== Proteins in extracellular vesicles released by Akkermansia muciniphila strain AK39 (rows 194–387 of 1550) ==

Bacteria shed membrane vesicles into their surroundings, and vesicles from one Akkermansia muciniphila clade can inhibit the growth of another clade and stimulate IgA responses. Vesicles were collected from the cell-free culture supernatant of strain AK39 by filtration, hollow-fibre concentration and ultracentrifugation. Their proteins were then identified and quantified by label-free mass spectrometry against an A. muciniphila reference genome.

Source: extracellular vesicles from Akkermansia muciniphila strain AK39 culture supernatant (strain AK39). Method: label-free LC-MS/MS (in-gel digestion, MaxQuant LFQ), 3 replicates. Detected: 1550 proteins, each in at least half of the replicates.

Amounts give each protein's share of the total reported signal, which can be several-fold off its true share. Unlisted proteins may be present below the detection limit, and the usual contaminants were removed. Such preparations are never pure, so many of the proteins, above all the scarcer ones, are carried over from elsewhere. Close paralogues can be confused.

WP_180971107.1 (TatD family hydrolase): 0.074%; WP_022396750.1 (porin family protein): 0.074%; rpsS (Small ribosomal subunit protein uS19): 0.073%; WP_099421501.1 (ribose 5-phosphate isomerase B): 0.073%; WP_102722327.1 (thiamine phosphate synthase): 0.073%; WP_102722257.1 (efflux RND transporter periplasmic adaptor subunit): 0.073%; pyrR (Bifunctional protein PyrR): 0.073%; WP_022396036.1 (FKBP-type peptidyl-prolyl cis-trans isomerase): 0.072%; WP_240454290.1 (acetylglutamate kinase): 0.071%; WP_180971002.1 (HU family DNA-binding protein): 0.071%; WP_180970957.1 (polysaccharide deacetylase family protein): 0.071%; WP_022396707.1 (30S ribosomal protein S20): 0.07%; WP_102734018.1 (portal protein): 0.069%; WP_102722376.1 (malate dehydrogenase): 0.069%; WP_102721321.1 (M42 family metallopeptidase): 0.069%; WP_102722360.1 (hydroxyethylthiazole kinase): 0.069%; WP_012420269.1 (hypothetical protein): 0.068%; WP_022397096.1 (preprotein translocase subunit SecA): 0.068%; WP_180976234.1 (RHS repeat-associated core domain-containing protein): 0.068%; WP_102733210.1 (hypothetical protein): 0.068%; WP_180971139.1 (class A beta-lactamase): 0.068%; WP_022396966.1 (4-hydroxy-tetrahydrodipicolinate synthase): 0.067%; rplS (Large ribosomal subunit protein bL19): 0.066%; WP_102722573.1 (imidazoleglycerol-phosphate dehydratase HisB): 0.066%; WP_146017860.1 (hypothetical protein): 0.066%; WP_102721148.1 (DUF5110 domain-containing protein): 0.065%; WP_046435883.1 (superoxide dismutase): 0.065%; WP_022397268.1 (ACP S-malonyltransferase): 0.064%.
WP_022396365.1 (class II fructose-bisphosphate aldolase): 0.063%; WP_102722314.1 (tryptophanase): 0.063%; WP_022396922.1 (peptidylprolyl isomerase): 0.062%; WP_146019627.1 (hypothetical protein): 0.062%; WP_102720981.1 (aspartate--tRNA ligase): 0.062%; WP_102734658.1 (efflux transporter outer membrane subunit): 0.061%; WP_031930484.1 (3-deoxy-7-phosphoheptulonate synthase): 0.061%; WP_102721452.1 (hypothetical protein): 0.061%; WP_102735010.1 (formate--tetrahydrofolate ligase): 0.06%; WP_012419922.1 (elongation factor P): 0.06%; WP_022396763.1 (tryptophan synthase subunit beta): 0.06%; WP_022197872.1 (acyl-CoA carboxylase subunit beta): 0.059%; WP_157738216.1 (preprotein translocase subunit YajC): 0.059%, seen in 2 of 3; WP_022397614.1 (prepilin-type N-terminal cleavage/methylation domain-containing protein): 0.059%; WP_102721145.1 (3-oxoacyl-[acyl-carrier-protein] reductase): 0.059%; WP_249741870.1 (tryptophan synthase subunit beta): 0.058%; WP_012419091.1 (NAD-dependent epimerase/dehydratase family protein): 0.057%; WP_012420246.1 (bifunctional phosphoribosylaminoimidazolecarboxamide formyltransferase/IMP cyclohydrolase): 0.057%; WP_167525135.1 (tetratricopeptide repeat protein): 0.057%; WP_022396510.1 (30S ribosomal protein S4): 0.056%; WP_102722906.1 (4-hydroxy-tetrahydrodipicolinate reductase): 0.056%; WP_012419521.1 (DeoR/GlpR family DNA-binding transcription regulator): 0.056%; WP_102722315.1 (peptidoglycan-binding protein): 0.056%; WP_102721282.1 (phosphoenolpyruvate carboxykinase (GTP)): 0.056%; WP_094139849.1 (hypothetical protein): 0.055%; WP_022396477.1 (DeoR/GlpR family DNA-binding transcription regulator): 0.054%; WP_012419174.1 (AIR carboxylase family protein): 0.053%; WP_022397903.1 (peptidylprolyl isomerase): 0.053%.
WP_161994136.1 (thioredoxin family protein): 0.053%; WP_102721399.1 (nucleotidyltransferase): 0.053%; WP_240454389.1 (DEAD/DEAH box helicase): 0.053%; WP_022396726.1 (isochorismatase family protein): 0.052%; WP_102721503.1 (hypothetical protein): 0.052%; WP_022397786.1 (elongation factor G): 0.052%; WP_102721589.1 (glutamine-hydrolyzing GMP synthase): 0.051%; WP_102721390.1 (RHS repeat protein): 0.051%; WP_102722616.1 (ribose-phosphate pyrophosphokinase): 0.051%; WP_102722158.1 (tetratricopeptide repeat protein): 0.051%; WP_022396132.1 (6-phosphofructokinase): 0.051%; WP_102721846.1 (phosphate acyltransferase PlsX): 0.05%; WP_102721768.1 (succinate--CoA ligase subunit alpha): 0.05%; WP_102721260.1 (hypothetical protein): 0.049%; WP_102722324.1 (molecular chaperone HtpG): 0.048%; WP_240454352.1 (transketolase): 0.048%; WP_046435771.1 (citrate synthase): 0.048%; WP_102722504.1 (MG2 domain-containing protein): 0.047%; WP_146017847.1 (hypothetical protein): 0.047%; WP_022397558.1 (KpsF/GutQ family sugar-phosphate isomerase): 0.047%; WP_022197693.1 (MotA/TolQ/ExbB proton channel family protein): 0.046%; WP_022398095.1 (porphobilinogen synthase): 0.046%; WP_102721232.1 (dihydroxy-acid dehydratase): 0.046%; WP_022398345.1 (glycosyltransferase): 0.046%; WP_205597360.1 (beta-galactosidase): 0.046%; WP_046435424.1 (peroxiredoxin): 0.046%; WP_146018252.1 (NAD(P)-binding domain-containing protein): 0.045%; WP_102722717.1 (EF-hand domain-containing protein): 0.045%.
WP_102734858.1 (aminomethyl-transferring glycine dehydrogenase): 0.045%; WP_205597368.1 (Fe-S cluster assembly ATPase SufC): 0.045%; WP_102734392.1 (transcription termination factor NusA): 0.044%; WP_102721008.1 (beta-ketoacyl-ACP synthase II): 0.044%; WP_022396022.1 (aspartate-semialdehyde dehydrogenase): 0.044%; WP_022396635.1 (GspE/PulE family protein): 0.044%; WP_102722430.1 (hypothetical protein): 0.044%; WP_022396296.1 (peroxiredoxin): 0.044%; WP_219723852.1 (L-threonine 3-dehydrogenase): 0.044%; WP_102734352.1 (fumarate hydratase): 0.044%; WP_102733284.1 (hypothetical protein): 0.044%; WP_022396374.1 (FHA domain-containing protein): 0.044%; WP_102721935.1 (UDP-3-O-(3-hydroxymyristoyl)glucosamine N-acyltransferase): 0.043%; WP_146018274.1 (hypothetical protein): 0.043%; WP_102722256.1 (efflux transporter outer membrane subunit): 0.043%; rplP (Large ribosomal subunit protein uL16): 0.043%; WP_102726651.1 (autotransporter outer membrane beta-barrel domain-containing protein): 0.042%; WP_102722668.1 (hypothetical protein): 0.042%; WP_180970995.1 (argininosuccinate lyase): 0.042%; WP_022396138.1 (30S ribosomal protein S6): 0.041%; WP_146018182.1 (hypothetical protein): 0.041%; WP_022397076.1 (Gfo/Idh/MocA family oxidoreductase): 0.041%; WP_012419661.1 (LPS assembly lipoprotein LptE): 0.041%; WP_022396328.1 (thioredoxin): 0.041%; WP_180971131.1 (bifunctional hydroxymethylpyrimidine kinase/phosphomethylpyrimidine kinase): 0.04%; WP_102721326.1 (phosphopyruvate hydratase): 0.04%; WP_046436027.1 (glycine C-acetyltransferase): 0.04%; WP_102721324.1 (UDP-glucose 4-epimerase GalE): 0.04%.
WP_102721342.1 (GTP cyclohydrolase FolE2): 0.04%; WP_123051989.1 (peptidylprolyl isomerase): 0.04%; WP_102721186.1 (trigger factor): 0.04%; WP_240454319.1 (iron-containing alcohol dehydrogenase): 0.039%; WP_012420166.1 (UDP-glucose 4-epimerase GalE): 0.039%; WP_012420309.1 (thioredoxin-disulfide reductase): 0.039%; WP_102722534.1 (YlbF family regulator): 0.039%; WP_022197481.1 (tryptophan synthase subunit beta): 0.039%; WP_102722091.1 (formate--tetrahydrofolate ligase): 0.038%; WP_102713795.1 (cell division protein FtsA): 0.038%; WP_102721982.1 (class I SAM-dependent rRNA methyltransferase): 0.038%; WP_240454305.1 (biosynthetic-type acetolactate synthase large subunit): 0.037%; WP_102722565.1 (YicC family protein): 0.037%; WP_146017735.1 (hypothetical protein): 0.037%; WP_205575889.1 (DUF935 family protein): 0.036%; WP_065529996.1 (type B 50S ribosomal protein L36): 0.036%; WP_146018215.1 (hypothetical protein): 0.036%; WP_197736720.1 (F0F1 ATP synthase subunit beta): 0.036%; WP_102721514.1 (histidinol-phosphate transaminase): 0.036%; WP_180971011.1 (insulinase family protein): 0.036%; WP_022397789.1 (50S ribosomal protein L4): 0.035%; WP_102732022.1 (thiazole synthase): 0.035%; WP_022397248.1 (anthranilate phosphoribosyltransferase): 0.035%; WP_102722480.1 (malate dehydrogenase): 0.034%; WP_046436091.1 (tryptophan--tRNA ligase): 0.034%; WP_022396021.1 (polyprenyl synthetase family protein): 0.034%; WP_128153701.1 (type IV pilus twitching motility protein PilT): 0.034%; WP_022395955.1 (acyl-CoA carboxylase subunit beta): 0.034%.
WP_102722769.1 (membrane protein insertase YidC): 0.034%; WP_102733143.1 (hypothetical protein): 0.034%; WP_022396872.1 (50S ribosomal protein L24): 0.034%; WP_102722081.1 (adenylosuccinate lyase): 0.034%; WP_022396083.1 (hypothetical protein): 0.034%; WP_180970959.1 (polyphenol oxidase family protein): 0.034%; WP_022396487.1 (glutamine amidotransferase): 0.033%; WP_205074108.1 (RNA polymerase sigma factor RpoD): 0.033%; WP_102722505.1 (iron-containing alcohol dehydrogenase): 0.033%; WP_102721708.1 (ADP-glyceromanno-heptose 6-epimerase): 0.033%; WP_022396482.1 (phosphopantothenoylcysteine decarboxylase): 0.033%; WP_031931506.1 (hypothetical protein): 0.033%; rplY (Large ribosomal subunit protein bL25): 0.033%, seen in 2 of 3; WP_046437118.1 (prepilin-type N-terminal cleavage/methylation domain-containing protein): 0.033%; WP_102721757.1 (DNA gyrase subunit A): 0.032%; WP_180970952.1 (anthranilate synthase component I family protein): 0.032%; WP_102722259.1 (citramalate synthase): 0.032%; WP_156340819.1 (autotransporter-associated beta strand repeat-containing protein): 0.032%; WP_102733732.1 (carbamoyl-phosphate synthase large subunit): 0.032%; WP_022397491.1 (M28 family peptidase): 0.031%; WP_022396971.1 (ABC transporter ATP-binding protein): 0.031%; WP_205575884.1 (hypothetical protein): 0.031%; WP_012420657.1 (hypothetical protein): 0.031%; WP_046437583.1 (ATP-binding cassette domain-containing protein): 0.031%; WP_102721902.1 (GDP-L-fucose synthase): 0.031%; WP_232051417.1 (sigma-70 family RNA polymerase sigma factor): 0.031%; WP_022395968.1 (hypothetical protein): 0.031%; WP_102721363.1 (2-C-methyl-D-erythritol 4-phosphate cytidylyltransferase): 0.031%.
WP_102722544.1 (peptidyl-prolyl cis-trans isomerase): 0.031%; WP_022397019.1 (GatB/YqeY domain-containing protein): 0.031%; WP_180970953.1 (prepilin-type N-terminal cleavage/methylation domain-containing protein): 0.031%; WP_102734578.1 (DEAD/DEAH box helicase): 0.031%; WP_022398168.1 (STAS domain-containing protein): 0.031%; WP_046434524.1 (ATP-dependent Clp protease ATP-binding subunit ClpX): 0.03%; WP_102722594.1 (N-acetyl-gamma-glutamyl-phosphate reductase): 0.03%; WP_146019614.1 (hypothetical protein): 0.03%; lpxA (Acyl-[acyl-carrier-protein]--UDP-N-acetylglucosamine O-acyltransferase): 0.03%; WP_102734511.1 (polysaccharide deacetylase family protein): 0.03%; WP_022398190.1 (hypothetical protein): 0.03%; WP_102726967.1 (hypothetical protein): 0.03%; WP_128153792.1 (L,D-transpeptidase family protein): 0.03%; WP_022396157.1 (nucleotide exchange factor GrpE): 0.03%; WP_102722871.1 (6-phosphofructokinase): 0.03%; WP_205575904.1 (ATP-binding protein): 0.03%; WP_102734093.1 (NAD(P)H-dependent oxidoreductase): 0.03%; WP_102727664.1 (DNA-directed RNA polymerase subunit beta): 0.03%; WP_012419576.1 (KpsF/GutQ family sugar-phosphate isomerase): 0.03%; WP_012420140.1 (hypothetical protein): 0.029%; WP_022398236.1 (aspartate kinase): 0.029%; WP_102733329.1 (sel1 repeat family protein): 0.029%; WP_102734643.1 (molecular chaperone HtpG): 0.029%; WP_128153838.1 (pilus assembly protein PilM): 0.029%; WP_102721717.1 (aminotransferase class I/II-fold pyridoxal phosphate-dependent enzyme): 0.029%; WP_102721017.1 (insulinase family protein): 0.029%.